Sigma factor PvdS (pvdS) in Pseudomonas aeruginosa

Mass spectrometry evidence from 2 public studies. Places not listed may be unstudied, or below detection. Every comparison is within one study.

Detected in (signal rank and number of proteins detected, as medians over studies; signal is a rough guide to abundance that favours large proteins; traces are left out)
• cultured cells — #2200 of 3900 (2 studies, 2000 to 2400)

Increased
• Pseudomonas aeruginosa UCBPP-PA14 cells in MOPS minimal medium | transition to carbon starvation (immediately after switch) vs 48 h nitrogen starvation | 1.5-fold (n=4)
• Pseudomonas aeruginosa UCBPP-PA14 cells in MOPS minimal medium | nutrient-replete growth vs 48 h nitrogen starvation | 4.7-fold (n=4)